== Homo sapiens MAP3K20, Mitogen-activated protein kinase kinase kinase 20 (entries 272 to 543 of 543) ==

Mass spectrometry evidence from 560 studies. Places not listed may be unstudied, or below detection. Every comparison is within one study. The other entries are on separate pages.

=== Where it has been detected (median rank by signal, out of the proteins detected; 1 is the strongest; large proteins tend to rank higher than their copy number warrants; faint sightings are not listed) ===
Huh7 cells [no. 4100 of 7600 (7 studies, 3200 to 4900)]
liver sinusoidal endothelial cells [no. 3900 of 6800 (1 study)]
NCI-H292 cells [no. 3600 of 6000 (1 study)]
SKM-1 cells [no. 3600 of 6000 (1 study)]
synovial membrane [no. 3900 of 7000 (1 study)]
HCT116 cells [no. 4000 of 7100 (10 studies, middle half 2900 to 4100)]
SKOV3-IP1 cells [no. 3700 of 6300 (1 study)]
Hs 578T cells [no. 3500 of 5600 (2 studies, 3400 to 3700)]
GAMG cells [no. 3900 of 7000 (2 studies, 3800 to 4000)]
liver spheroids [no. 3600 of 5900 (1 study)]
HPAF-II cells [no. 3300 of 4900 (1 study)]
HEL92.1.7 cells [no. 3600 of 5800 (1 study)]
melanoma cells [no. 4100 of 7400 (1 study)]
A2780 cells [no. 4200 of 7600 (2 studies, 3300 to 5100)]
UT-7 cells [no. 3700 of 5900 (1 study)]
Huh7 cells (Homo sapiens with Severe acute respiratory syndrome coronavirus 2) [no. 4200 of 7600 (1 study)]
PEO1 cells [no. 3800 of 6300 (1 study)]
embryoid bodies [no. 4100 of 7200 (1 study)]
SEM cells [no. 4400 of 8100 (1 study)]
HUVEC [no. 4600 of 8900 (2 studies, 3500 to 5700)]
intestinal epithelial cell monolayers [no. 3600 of 5500 (1 study)]
2-cell embryo [no. 3800 of 6100 (1 study)]
SW620 cells [no. 4000 of 6800 (3 studies, 3800 to 4000)]
MCF7 cells [no. 4400 of 8000 (7 studies, 2400 to 5800)]
A431 cells [no. 4400 of 8000 (2 studies, 4100 to 4700)]
OVCAR-3 cells [no. 4600 of 8700 (2 studies, 4200 to 4900)]
A549-ACE2 cells (Homo sapiens with Severe acute respiratory syndrome-related coronavirus) [no. 3700 of 5700 (1 study)]
MM.1S cells [no. 4200 of 7100 (2 studies, 3600 to 4700)]
JJN-3 cells [no. 4600 of 8400 (1 study)]
midbrain organoids [no. 4000 of 6300 (1 study)]
cultured adipocytes [no. 3900 of 6000 (1 study)]
articular chondrocytes [no. 4300 of 7200 (1 study)]
K029A cells [no. 4100 of 6600 (1 study)]
synovial fibroblasts [no. 3900 of 6000 (1 study)]
bone marrow mesenchymal stromal cells [no. 3900 of 5800 (1 study)]
MCF7 and T47D cells [no. 4400 of 7400 (1 study)]
GSC456 glioblastoma stem cells [no. 4300 of 7000 (1 study)]
HMy2.C1R cells [no. 4500 of 7700 (1 study)]
EA.hy926 cells [no. 4600 of 7900 (2 studies, 4300 to 4800)]
bone marrow plasma cells [no. 4000 of 5900 (1 study)]
SIG-M5 cells [no. 3900 of 5800 (1 study)]
Mast97 cells [no. 4800 of 8700 (1 study)]
induced pluripotent stem cells [no. 4600 of 7900 (4 studies, 3900 to 5500)]
monocyte-derived macrophages [no. 4100 of 6300 (2 studies, 3900 to 4400)]
metastatic pancreatic ductal adenocarcinoma tumor [no. 4400 of 7000 (1 study)]
A375 cells [no. 4800 of 8100 (3 studies, 4200 to 5200)]
MOLT-4 cells [no. 4200 of 6100 (1 study)]
KG-1a cells [no. 4100 of 6000 (1 study)]
BLM cells [no. 4700 of 7700 (1 study)]
H1299 cells [no. 4700 of 7500 (2 studies, 4600 to 4800)]
HEK293 Flp-In cells [no. 5000 of 8400 (1 study)]
gastric cancer cell lines [no. 4700 of 7500 (1 study)]
Huh7 cells (Homo sapiens with SARS coronavirus) [no. 4400 of 6500 (1 study)]
mobilized peripheral blood CD34+ cells [no. 5000 of 8300 (1 study)]
Ishikawa cells [no. 4600 of 6800 (1 study)]
DAOY cells [no. 4600 of 7000 (1 study)]
SNU-423 cells [no. 4500 of 6600 (1 study)]
VCaP cells [no. 4700 of 7100 (1 study)]
pancreas [no. 4400 of 6400 (1 study)]
LP-1 cells [no. 5000 of 8100 (1 study)]
NCI-H929 cells [no. 5200 of 8500 (1 study)]
valve interstitial cells [no. 4900 of 7600 (1 study)]
LNCaP AI cells [no. 4600 of 6700 (1 study)]
Huh7 cells (Homo sapiens with MERS coronavirus) [no. 4700 of 6900 (1 study)]
HepG2 cells [no. 5100 of 8200 (3 studies, 3800 to 5200)]
H441 cells [no. 4900 of 7600 (1 study)]
embryonic stem cells [no. 5500 of 9300 (2 studies, 4700 to 6300)]
brain endothelial cells [no. 5300 of 8500 (1 study)]
aortic endothelial cells [no. 5400 of 8600 (1 study)]
skin organoid epidermis [no. 4900 of 7100 (1 study)]
NCI-H1975 cells [no. 5200 of 7900 (1 study)]
WM239A cells [no. 5000 of 7200 (1 study)]
LNCaP cells [no. 5700 of 8800 (1 study)]
leukemic stem/progenitor cells [no. 5400 of 7800 (1 study)]
prostate cancer cells [no. 6200 of 9600 (1 study)]
liver endothelial cells [no. 5800 of 8400 (1 study)]
lung endothelial cells [no. 5900 of 8500 (1 study)]
MAST109 cells [no. 5900 of 8700 (1 study)]
trophectoderm-like cells [no. 6000 of 8600 (1 study)]
iPSC-derived macrophages [no. 6300 of 9100 (1 study)]

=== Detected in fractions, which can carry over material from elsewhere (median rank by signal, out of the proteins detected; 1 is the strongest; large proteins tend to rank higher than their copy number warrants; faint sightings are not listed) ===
breast adipose tissue, extracellular vesicles [no. 600 of 2300 (1 study)]
fibroblasts, organelles (Homo sapiens with Murine respirovirus) [no. 1200 of 6700 (1 study)]
fibroblasts, organelles [no. 1400 of 6700 (1 study)]
cerebral cortex, microvessels [no. 1400 of 6100 (1 study)]
fibroblasts, cytosol (Homo sapiens with Murine respirovirus) [no. 1500 of 5900 (1 study)]
fibroblasts, cytosol [no. 1600 of 6100 (1 study)]

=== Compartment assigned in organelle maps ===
cytoplasmic ribonucleoprotein granule [HEK293 cells]
40S ribosome [U2OS cells]
nucleolus [HEK293 cells]

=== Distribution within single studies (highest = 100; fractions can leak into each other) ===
pleura cancer cell lines 100, thyroid cancer cells 85, kidney cancer cell lines 61, biliary tract cancer cell lines 56, down to urinary tract cancer cells 30
foreskin fibroblasts 100, induced pluripotent stem cells 33, embryoid bodies 32
HT-29 cells 100, RKO cells 90, induced pluripotent stem cells 41
foreskin fibroblasts 100, embryoid bodies 51, embryonic stem cells 39
foreskin fibroblasts 100, embryoid bodies 45, embryonic stem cells 37
Mono-Mac-6 cells 100, MM6 cells 91, EOL-1 cells 84, MV4-11 cells 77, down to SET-2 cells 15
RPMI-7951 cells 100, SK-MEL-1 cells 88, SH-4 cells 71, G-361 cells 58, down to A375 cells 42
KOPN-8 cells 100, COG-LL-394h cells 97, 697 cells 96, KARPAS-45 cells 94, down to Kasumi-2 cells 20
COR-L24 cells 100, SU.86.86 cells 86, KYSE-270 cells 12
adipocytes 100, white adipose tissue 45, stromal vascular fraction 26
U2OS cells 100, RPE1 cells 69, HCT116 cells 43, HEK293T cells 33
PH5CH hepatocytes 100, SNU-182 cells 92, Huh7 cells 80, HLE cells 73, down to HepG2 cells 13
NCI-H2030 cells 100, K562 cells 36, A431 cells 32, LPS141 cells 30, down to MCF7 cells 10
AsPC-1 cells 100, PANC-1 cells 100, HPAC cells 60, Panc 10.05 cells 57, down to SW1990 cells 14
K562 cells 100, U2OS cells 66, HEK293 cells 55, RKO cells 53, down to LNCaP cells 6
PH5CM-LTb1 cells 100, PH5CH cells 93, SNU-182 cells 87, PH5CH-LTm cells 79, down to HepG2 cells 12

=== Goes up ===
NS1 G184R vs NS1 G184 virus (dsRNA-binding mutant, F103/M106 background) [human A549 cells]: 1.7x (n=6)
osteogenic induction for 14 days vs growth medium (day 0), mock control cells [human ASC/TERT1 adipose-derived mesenchymal stem cells carrying an empty vector]: 1.5x (n=3)
EBV infection (2 days) vs uninfected [primary B cells isolated from human peripheral blood and cultured]: 1.9x (n=3)
EBV infection (4 days) vs uninfected [primary B cells isolated from human peripheral blood and cultured]: 4.4x (n=3)
EBV infection (7 days) vs uninfected [primary B cells isolated from human peripheral blood and cultured]: 4.6x (n=3)
EBV infection (14 days) vs uninfected [primary B cells isolated from human peripheral blood and cultured]: 4.8x (n=3)
EBV infection (28 days) vs uninfected [primary B cells isolated from human peripheral blood and cultured]: 4.2x (n=3)
bone marrow (immature) reticulocytes vs circulating reticulocytes [human bone marrow reticulocytes vs human circulating reticulocytes isolated from peripheral blood]: 3.4x (n=4)
colorectal cancer vs adenoma [colorectal carcinoma tissue vs colorectal adenoma tissue]: 3.2x (n=30)
embryoid body differentiation vs undifferentiated stem cells [embryoid bodies differentiated from human H9 embryonic stem cells vs human H9 embryonic stem cells]: 1.3x (n=3)
MRPS31 knockout vs wild type [human HEK293 cells]: 2.1x (n=4)
chronic heat stress 39 °C for 4 days vs 37 °C, Hsp90α knockout [human HEK293T cells]: 1.6x (n=3)
14 days on 2D polystyrene vs day 0 [CD34-positive hematopoietic stem cells from mobilized peripheral blood of healthy donors, expanded in vitro]: 2.1x (n=4)
14 days on 3D PDMS scaffolds vs day 0 [CD34-positive hematopoietic stem cells from mobilized peripheral blood of healthy donors, expanded in vitro]: 1.8x (n=4)
miR-940 overexpression vs control pre-miR transfection [human HT-1080 fibrosarcoma cells]: 1.6x (n=4)
poliovirus (4 h) vs mock [polysomes isolated from human Huh7 cells]: 5.8x (n=3)
induced hepatocytes vs iPSCs, both control [induced hepatocytes differentiated from human iPSCs in culture vs human induced pluripotent stem cells]: 1.8x (n=5)
day 60 vs day 5 of maturation, wild type [human iPSC-derived cardiomyocytes]: 12x (n=3)
day 60 vs day 5 of maturation, cTnC D65A mutant [human iPSC-derived cardiomyocytes]: 6.3x (n=3)
iPSC-derived endothelial cells (day 21) vs undifferentiated iPSCs [human iPSC-derived endothelial cells vs human induced pluripotent stem cells]: 3.8x (n=3)
day 17 of differentiation vs day 0 [human induced pluripotent stem cells differentiated into keratinocytes in culture]: 1.5x (n=5)
passage 0 vs day 17 of differentiation [human induced pluripotent stem cells differentiated into keratinocytes in culture]: 2.2x (n=5)
day 14 of neuronal differentiation vs undifferentiated iPSCs [human KOLF2.1J iPSCs differentiated into neurons in culture]: 1.7x (n=5)
day 28 of neuronal differentiation vs undifferentiated iPSCs [human KOLF2.1J iPSCs differentiated into neurons in culture]: 2.4x (n=5)
day 17 of differentiation vs day 0 iPSCs [human Ff-I01 iPSCs differentiated into hepatocyte-like cells in 2D culture]: 2.4x (n=2)
day 21 of differentiation vs day 0 iPSCs [human Ff-I01 iPSCs differentiated into hepatocyte-like cells in 2D culture]: 2x (n=3)
differentiation day 4 (96 h) vs proliferating myoblasts (day -1) [immortalized human KM155C25 skeletal muscle satellite cells]: 1.4x (n=3)
hepatocellular carcinoma tumor vs adjacent non-tumor tissue [liver tissue from patients with hepatocellular carcinoma]: 1.6x (n=124)
long-term estrogen-deprived (LTED) vs parental, both serum-starved and unstimulated [human MCF7 breast cancer cells]: 2.1x (n=3)
cisplatin-resistant vs cisplatin-sensitive [human MDA-MB-231 triple-negative breast cancer cells]: 1.6x (n=3)
day 120 vs day 40 in hSYN1::dTomato+ neurons [hSYN1::dTomato-positive cells FACS-sorted from telencephalic organoids grown from human H9 dual reporter stem cells]: 2.4x (n=3)
ZNF217 knockout vs wild type [human RC-K8 lymphoma cell clones]: 1.3x (n=4)
STAU1 knockdown vs control [human RD embryonal rhabdomyosarcoma cells]: 1.8x (n=3)
palbociclib 6 days vs 2 days [human RPE1 cells arrested in G1 with palbociclib]: 1.4x (n=3)
palbociclib alone (enlarged) vs palbociclib plus Torin1 for 6 days [human RPE1 cells arrested in G1 with palbociclib]: 1.6x (n=3)
enlarged cells vs contact-inhibited cells, both in palbociclib for 6 days [human RPE1 cells arrested in G1 with palbociclib]: 2x (n=3)
3D culture vs 2D culture [human SK-HEP-1 hepatocellular carcinoma cells]: 1.5x (n=4)
early-onset Alzheimer's disease vs age-matched cognitively unimpaired younger controls [post-mortem middle temporal lobe grey matter from human donors]: 1.5x (n=11)

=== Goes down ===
22Rv1 prostate cancer cells vs benign RWPE-1 cells, both in MEM [human 22Rv1 prostate cancer cells vs human RWPE-1 benign prostate epithelial cells]: 3x (n=3)
ITM2B knockdown vs control [migrasomes purified from human 786-O renal carcinoma cells]: 1.5x (n=3)
bleomycin (60 ug/mL, 72 h) vs DMSO control [human A549 lung adenocarcinoma cells]: 1.5x (n=5)
adipogenic differentiation (14 days) vs undifferentiated [human bone marrow-derived mesenchymal stromal cells expanded in culture]: quantified only in MSC (n=5)
triple-negative breast tumor vs matched adjacent non-tumor tissue [surgically resected breast tissue from patients with triple-negative breast cancer]: 2.9x (n=9)
20 µM E2 vs untreated [human BT474 breast cancer cells]: 3.5x (n=4)
development group (neonates and infants) vs children and adults [brain microvessels isolated from post-mortem human cortex]: 1.9x (n=10)
differentiated cells vs stem cells [differentiated epithelial cells of human colon organoids grown in vitro vs stem cells of human colon organoids grown in vitro]: 3x (n=3)
p53 and p62 double knockdown vs control shRNA [cultured human cancer cells carrying mutant p53 R273H]: 1.5x (n=2)
FBL knockdown vs scrambled control, 48 h [cultured human cells]: 1.4x (n=3)
FBL knockdown vs scrambled control, 96 h [cultured human cells]: 1.6x (n=3)
14 days of differentiation (PBS) vs undifferentiated [human neural stem cells differentiated in culture for 14 days vs human neural stem cells in culture]: 1.8x (n=3)
HCMV infection (72 h) vs mock, in wild-type cells [human HFF-1 foreskin fibroblasts]: 1.8x (n=4)
HCMV infection (72 h) vs mock, in ZAP knockout cells [human HFF-1 foreskin fibroblasts]: 1.8x (n=4)
narciclasine (24 h) vs DMSO [human HMC3 microglial cells]: 1.6x (n=3)
Torin2 (24 h) vs DMSO [human HMC3 microglial cells]: 1.7x (n=3)
PHD2 and GSTP1 double knockout vs control [human HT29 colorectal cancer cells]: 1.8x (n=3)
ionizing radiation-induced senescence vs proliferating cells [human hTERT RPE-1 retinal pigment epithelial cells]: 1.7x (n=4)
DMAG-17 (3 days) vs untreated [proliferative early-passage human IMR90 lung fibroblasts]: 2.6x (n=3)
day 8 vs day 0 of neuronal differentiation [H9 human embryonic stem cells differentiating into induced neurons by NGN2 induction]: 1.3x (n=2)
day 10 vs day 0 of neuronal differentiation [H9 human embryonic stem cells differentiating into induced neurons by NGN2 induction]: 1.4x (n=2)
day 12 vs day 0 of neuronal differentiation [H9 human embryonic stem cells differentiating into induced neurons by NGN2 induction]: 1.6x (n=2)
day 7 of neuronal induction vs undifferentiated iPSCs [human iPSC-derived cells carrying doxycycline-inducible NGN2, cultured feeder-free]: quantified only in iPSC (n=3)
day 14 of neuronal induction vs undifferentiated iPSCs [human iPSC-derived cells carrying doxycycline-inducible NGN2, cultured feeder-free]: quantified only in iPSC (n=3)
iPSC 201B7 vs parental dermal fibroblasts [human induced pluripotent stem cells 201B7 vs human dermal fibroblasts HDF1388 in culture]: 16x (n=3)
day 9 of differentiation vs day 0 iPSCs [human Ff-I01 iPSCs differentiated into hepatocyte-like cells in 2D culture]: 1.4x (n=3)
day 11 of differentiation vs day 0 iPSCs [human Ff-I01 iPSCs differentiated into hepatocyte-like cells in 2D culture]: 1.6x (n=3)
apical-out suspension culture vs Matrigel culture, both in differentiation medium for 6 days [human jejunal enteroids derived from adult stem cells]: 4x (n=4)
erdafitinib-resistant vs parental [human JMSU1 bladder cancer cells]: 1.8x (n=3)
chronic BRAF-inhibitor resistant vs parental, both DMSO-treated [human K029A melanoma cells]: 1.8x (n=3)
imatinib-resistant ImR vs parental K562, both drug-free [human K562 chronic myeloid leukemia cells and their imatinib-resistant derivative ImR]: 1.4x (n=4)
LNCaP prostate cancer cells vs benign RWPE-1 cells, both in MEM [human LNCaP prostate cancer cells vs human RWPE-1 benign prostate epithelial cells]: 2.4x (n=3)
3T3-L1A-derived extracellular vesicles (2 µg/ml, 48 h) vs untreated [human MCF-7 breast cancer cells]: 1.6x (n=9)
MDA-MB-231 triple-negative breast cancer cells vs non-tumorigenic MCF-10A cells [human MDA-MB-231 breast cancer cells vs human MCF-10A breast epithelial cells]: 3.6x (n=9)
vvDD-IL15 vaccinia virus infection vs mock [human PANC-1 pancreatic carcinoma cells]: 1.3x (n=4)
vvDD-IL2 vaccinia virus infection vs mock [human PANC-1 pancreatic carcinoma cells]: 1.5x (n=4)
PC3 prostate cancer cells vs benign RWPE-1 cells, both in MEM [human PC3 prostate cancer cells vs human RWPE-1 benign prostate epithelial cells]: 1.5x (n=3)
day 8 vs day 0 of neuronal induction, 2D culture [human ReNcell neural stem cells differentiated into neurons]: 1.7x (n=2)
day 18 vs day 0 of neuronal induction, 2D culture [human ReNcell neural stem cells differentiated into neurons]: 1.7x (n=2)
day 3 vs day 0 of neuronal induction, 3D culture [human ReNcell neural stem cells differentiated into neurons]: 1.4x (n=2)
rosiglitazone vs DMSO (8 days) [in vitro differentiated human SGBS adipocytes]: 1.5x (n=3)
10 µM TBBPS vs DMSO (8 days) [in vitro differentiated human SGBS adipocytes]: 1.6x (n=4)
10 µM TCBPA vs DMSO (8 days) [in vitro differentiated human SGBS adipocytes]: 1.5x (n=4)
differentiated vs undifferentiated, wild type [human SH-SY5Y neuroblastoma cells]: 3.3x (n=3)
Semliki Forest virus infection vs mock [human THP-1 cells]: 1.5x (n=4)
MVA infection (12 h) vs mock-infected (12 h) [PMA-differentiated human THP-1 macrophages]: 1.4x (n=2)
MVA infection with cytosine arabinoside (12 h) vs mock-infected (12 h) [PMA-differentiated human THP-1 macrophages]: 1.3x (n=2)
PMA-differentiated M0 macrophages vs undifferentiated THP-1 monocytes [PMA-differentiated human THP-1 macrophages vs human THP-1 cells]: 2x (n=3)
2% DMSO vs N2B27 medium without DMSO [human naive pluripotent stem cells differentiated in 2D culture toward trophectoderm]: 1.5x
laminar shear stress vs static [human umbilical vein endothelial cells (HUVEC) cultured under flow or static conditions]: 1.8x (n=4)
reconditioning with whole blood vs decellularized [tissue-engineered human veins]: 1.3x (n=15)

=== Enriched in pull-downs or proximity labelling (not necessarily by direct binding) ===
HA-Ub-VME probe pull-down vs no-probe control [anti-HA pull-downs of lysate from human BT549 breast cancer cells]: 2.1x (n=2)
SpCas9-Flag pull-down vs negative control pull-down [anti-FLAG pull-downs from human DU145 cells]: 2.7x (n=3)
FLAG-SCRIB pull-down vs control pull-down [anti-FLAG pull-downs from human HEK293T cells]: quantified only in SCRIB bait (n=9)
HA-AURORA A pull-down vs empty vector control [anti-HA immunoprecipitates from thymidine-synchronized S-phase human MV4-11 cells]: quantified only in AURKA bait (n=2)
HA-AURORA A pull-down vs empty vector control, both with RNase treatment [anti-HA immunoprecipitates from thymidine-synchronized S-phase human MV4-11 cells]: quantified only in AURKA bait +RNase (n=2)
probe 12 pull-down vs DMSO [streptavidin pull-downs from human RAMOS cells labelled in cells with an alkyne probe]: quantified only in acrylamide probe 12 (n=3)

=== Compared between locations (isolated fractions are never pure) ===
primary adipocytes vs stromal vascular fraction [Homo sapiens]: 3.9x higher (n=7)
fibroblasts vs iPSCs [Homo sapiens]: 2.9x higher (n=3)
foreskin fibroblasts vs H9 embryonic stem cells [Homo sapiens]: 2.6x higher (n=3)
foreskin fibroblasts vs HS980 embryonic stem cells [Homo sapiens]: 2.6x higher (n=3)
immortalized HCMEC/D3 cells vs primary HBMVEC [Homo sapiens]: 1.7x higher (n=3)
HepG2 cells vs PH5CH hepatocytes [Homo sapiens]: 6.7x lower (n=3)
HT-29 cells vs iPSCs [Homo sapiens]: 2.4x higher (n=3)
nucleus vs whole cell input [human neural stem cells]: 1.5x lower (n=4)
RKO cells vs iPSCs [Homo sapiens]: 2.2x higher (n=3)
whole adipose tissue vs stromal vascular fraction [Homo sapiens]: 1.8x higher (n=7)

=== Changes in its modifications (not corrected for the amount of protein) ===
K34 acetylation (Q9NYL2): HDAC3 knockout with catalytically inactive HDAC3 vs wild type [human HAP1 cells]: 1.5x lower (n=3)
S268 phosphorylation (Q9NYL2): 10% serum (10 min) vs untreated [human cardiac myocytes (HCM) in culture]: 2.3x lower (n=4)
S268 phosphorylation (Q9NYL2): 10% serum (10 min) vs untreated [human DLD-1 cells]: 1.8x lower (n=4)
S268 phosphorylation (Q9NYL2): 10% serum (10 min) vs untreated [human ML-1 cells]: 1.6x lower (n=4)
S3 phosphorylation (Q9NYL2): 10% serum (10 min) vs untreated [human ML-1 cells]: 8.7x higher (n=4)
S563 phosphorylation (Q9NYL2): 10% serum (10 min) vs untreated [human DLD-1 cells]: 4x lower (n=4)
S567 phosphorylation (Q9NYL2): cisplatin for 24 h vs untreated, V5 control cells [human OVCAR5 ovarian cancer cells]: quantified only in V5 untreated (n=4)
S567 phosphorylation (Q9NYL2): cisplatin for 24 h vs untreated, V5-CT45 cells [human OVCAR5 ovarian cancer cells]: quantified only in CT45 untreated (n=4)
S593 phosphorylation (Q9NYL2): SARS-CoV-2 infection (24 h) vs mock [human A549-ACE2 cells]: 2x higher (n=3)
S593 phosphorylation (Q9NYL2): 10% serum (10 min) vs untreated [human BT-474 cells]: 1.6x lower (n=4)
S593 phosphorylation (Q9NYL2): 10% serum (10 min) vs untreated [human HaCaT cells]: 1.6x lower (n=4)
S593 phosphorylation (Q9NYL2): cisplatin for 24 h vs untreated, V5-CT45 cells [human OVCAR5 ovarian cancer cells]: 2.7x lower (n=4)
S593 phosphorylation (Q9NYL2): hypoxia and glucose deprivation vs normoxia and glucose-replete [human T24 bladder cancer cells]: 3.7x higher (n=3)
S599 phosphorylation (Q9NYL2): cisplatin for 24 h vs untreated, V5-CT45 cells [human OVCAR5 ovarian cancer cells]: 1.8x higher (n=4)
S633 phosphorylation (Q9NYL2): hypoxia and glucose deprivation vs normoxia and glucose-replete [human 5637 bladder cancer cells]: 1.8x lower (n=3)
S633 phosphorylation (Q9NYL2): CT45 siRNA vs control siRNA, carboplatin [human 59M ovarian cancer cells]: 1.9x lower (n=4)
S633 phosphorylation (Q9NYL2): HBSS starvation (1 h) vs fed DMEM [human A549 cells]: 2.2x lower (n=6)
S633 phosphorylation (Q9NYL2): RICTOR shRNA vs scrambled shRNA, both not irradiated [human ACHN kidney cancer cells with RICTOR shRNA vs human ACHN kidney cancer cells with scrambled shRNA]: 1.8x lower (n=4)
S633 phosphorylation (Q9NYL2): vvDD-IL2 vaccinia virus infection vs mock [human PANC-1 pancreatic carcinoma cells]: 1.4x lower (n=4)
S633 phosphorylation (Q9NYL2): DYRK1A(WT)-SFB overexpression vs parental [human RPE-1 retinal pigment epithelial cells]: 2.1x lower (n=4)
S633 phosphorylation (Q9NYL2): kinase-dead DYRK1A(K188R)-SFB vs wild-type DYRK1A-SFB overexpression [human RPE-1 retinal pigment epithelial cells]: 1.8x higher (n=4)
S633 phosphorylation (Q9NYL2): insulin (10 nM, 15 min) vs unstimulated [human SH-SY5Y neuroblastoma cells, serum-starved for 4 h]: 1.7x lower (n=5)
S633 phosphorylation (Q9NYL2): IGF-1 (10 nM, 15 min) vs unstimulated [human SH-SY5Y neuroblastoma cells, serum-starved for 4 h]: 1.8x lower (n=6)
S633 phosphorylation (Q9NYL2): 1Ins analog (10 nM, 15 min) vs unstimulated [human SH-SY5Y neuroblastoma cells, serum-starved for 4 h]: 2x lower (n=6)
S633 phosphorylation (Q9NYL2): lipid-tethered Siglec-9 glycopolypeptide vs vehicle, both with LPS for 5 min [CMAS knockout THP-1 macrophages stimulated with LPS]: 1.4x lower (n=3)
S633 phosphorylation (Q9NYL2): 10 µM ALGERNON (72 h) vs untreated [human U251 glioblastoma cells]: 1.6x lower (n=4)
S637 phosphorylation (Q9NYL2): CT45 siRNA vs control siRNA, carboplatin [human 59M ovarian cancer cells]: 1.6x lower (n=4)
S637 phosphorylation (Q9NYL2): RICTOR shRNA vs scrambled shRNA, both not irradiated [human ACHN kidney cancer cells with RICTOR shRNA vs human ACHN kidney cancer cells with scrambled shRNA]: 1.7x lower (n=4)
S637 phosphorylation (Q9NYL2): doxycycline-induced KRAS G12D vs vehicle [human iPSC-derived alveolar epithelial type 2 cells carrying doxycycline-inducible KRAS G12D]: 1.3x lower (n=4)
S637 phosphorylation (Q9NYL2): activation for 15 min vs unstimulated [human Jurkat T cells]: 1.8x lower (n=3)
S637 phosphorylation (Q9NYL2): vvDD-IL2 vaccinia virus infection vs mock [human PANC-1 pancreatic carcinoma cells]: 1.5x lower (n=4)
S637 phosphorylation (Q9NYL2): 4 days vs 0 min of differentiation [human pluripotent stem cells differentiating into cerebral organoids]: 1.4x higher (n=4)
S637 phosphorylation (Q9NYL2): 8 days vs 0 min of differentiation [human pluripotent stem cells differentiating into cerebral organoids]: 1.6x higher (n=4)
S637 and/or T639 phosphorylation (Q9NYL2): 2 µM rosiglitazone vs solvent control [differentiated human SGBS adipocytes at day 12]: quantified only in rosiglitazone (n=4)
S637 and/or T639 phosphorylation (Q9NYL2): differentiated adipocytes (solvent) vs preadipocytes [differentiated human SGBS adipocytes at day 12 vs human SGBS preadipocytes]: quantified only in preadipocytes (n=4)
S648 phosphorylation (Q9NYL2): 10% serum (10 min) vs untreated [human DLD-1 cells]: 1.8x lower (n=4)
S648 phosphorylation (Q9NYL2): activation for 6 h vs unstimulated [human Jurkat T cells]: 1.8x higher (n=3)
S648 phosphorylation (Q9NYL2): 10% serum (10 min) vs untreated [human ML-1 cells]: 1.6x higher (n=4)
S648 phosphorylation (Q9NYL2): cisplatin for 24 h vs untreated, V5 control cells [human OVCAR5 ovarian cancer cells]: 2x lower (n=4)
S648 phosphorylation (Q9NYL2): cisplatin for 24 h vs untreated, V5-CT45 cells [human OVCAR5 ovarian cancer cells]: 3.2x lower (n=4)
S668 phosphorylation (Q9NYL2): 30 min anti-IgM stimulation vs unstimulated, both with DMSO solvent [human BL-2 Burkitt lymphoma cells]: 1.6x lower (n=2)
S668 phosphorylation (Q9NYL2): DYRK1A(WT)-SFB overexpression vs parental [human RPE-1 retinal pigment epithelial cells]: 3.2x lower (n=4)
S668 phosphorylation (Q9NYL2): kinase-dead DYRK1A(K188R)-SFB vs wild-type DYRK1A-SFB overexpression [human RPE-1 retinal pigment epithelial cells]: 3.4x higher (n=4)
S691 phosphorylation (Q9NYL2): glucagon vs vehicle [human hepatocellular carcinoma cells, phosphopeptide-enriched]: 2.7x lower (n=4)
S691 phosphorylation (Q9NYL2): vvDD-IL2 vaccinia virus infection vs mock [human PANC-1 pancreatic carcinoma cells]: 1.8x lower (n=4)
S691 phosphorylation (Q9NYL2): DYRK1B-SFB overexpression (doxycycline, 36 h) vs DYRK1B control line [human RPE1 epithelial cells]: 1.8x lower (n=2)
S691 phosphorylation (Q9NYL2): ionizing irradiation vs untreated, RNA-Bee lysis [human U2OS osteosarcoma cells]: 4.2x lower (n=3)
S727 phosphorylation (Q9NYL2): 30 min anti-IgM stimulation vs unstimulated, both with DMSO solvent [human BL-2 Burkitt lymphoma cells]: 1.4x lower (n=2)
S727 phosphorylation (Q9NYL2): 10% serum (10 min) vs untreated [human cardiac myocytes (HCM) in culture]: 1.5x lower (n=4)
S727 phosphorylation (Q9NYL2): 10% serum (10 min) vs untreated [human HaCaT cells]: 1.6x lower (n=4)
S727 phosphorylation (Q9NYL2): Salmonella infection (30 min) vs uninfected [human HCT116 cells]: 1.8x lower (n=3)
S727 phosphorylation (Q9NYL2): calcium ionophore-derived EVs (30 min) vs PBS [human HMEC-1 microvascular endothelial cells]: 2x lower (n=3)
S727 phosphorylation (Q9NYL2): vvDD-IL2 vaccinia virus infection vs mock [human PANC-1 pancreatic carcinoma cells]: 1.4x lower (n=4)
S727 phosphorylation (Q9NYL2): DYRK1A(WT)-SFB overexpression vs parental [human RPE-1 retinal pigment epithelial cells]: 1.8x lower (n=4)
S727 phosphorylation (Q9NYL2): kinase-dead DYRK1A(K188R)-SFB vs wild-type DYRK1A-SFB overexpression [human RPE-1 retinal pigment epithelial cells]: 2.2x higher (n=4)
S727 phosphorylation (Q9NYL2): 8 days vs 0 min of differentiation [human pluripotent stem cells differentiating into cerebral organoids]: 1.5x higher (n=4)
S727 phosphorylation (Q9NYL2): LB-100 (4 µM, 12 h) vs untreated [human SW-480 colorectal adenocarcinoma cells]: 1.6x higher (n=4)
S733 phosphorylation (Q9NYL2): vvDD-IL2 vaccinia virus infection vs mock [human PANC-1 pancreatic carcinoma cells]: 1.6x lower (n=4)
S757 phosphorylation (Q9NYL2): 10% serum (10 min) vs untreated [human DLD-1 cells]: 13x lower (n=4)
S781 phosphorylation (Q9NYL2): 30 min anti-IgM stimulation vs unstimulated, both with DMSO solvent [human BL-2 Burkitt lymphoma cells]: 1.9x lower (n=2)
T628 phosphorylation (Q9NYL2): vvDD-IL2 vaccinia virus infection vs mock [human PANC-1 pancreatic carcinoma cells]: 1.6x lower (n=4)
T628 phosphorylation (Q9NYL2): DYRK1A(WT)-SFB overexpression vs parental [human RPE-1 retinal pigment epithelial cells]: 1.6x lower (n=4)